# Protein SET (I79_011260) in Cricetulus griseus

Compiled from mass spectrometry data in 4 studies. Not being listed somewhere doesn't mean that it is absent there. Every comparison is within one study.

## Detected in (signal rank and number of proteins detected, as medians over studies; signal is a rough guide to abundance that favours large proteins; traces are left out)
* CHO-K1 cells [no. 690 of 4400 (3 studies, 110 to 1100)]
* CHO-K1GS cells [no. 2800 of 4700 (1 study)]

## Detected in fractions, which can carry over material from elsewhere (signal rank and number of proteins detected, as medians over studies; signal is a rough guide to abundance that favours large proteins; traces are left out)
* CHO cells, subcellular fractions pooled [no. 360 of 4600 (1 study)]